l(3)neo18 (Complex I-SGDH) in Drosophila melanogaster

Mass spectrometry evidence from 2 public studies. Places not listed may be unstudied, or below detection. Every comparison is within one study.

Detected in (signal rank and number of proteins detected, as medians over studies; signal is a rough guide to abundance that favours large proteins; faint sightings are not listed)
- female reproductive tract [#290 of 1700 (1 study)]
- whole body [#490 of 3100 (1 study)]
- male accessory gland [#660 of 1500 (1 study)]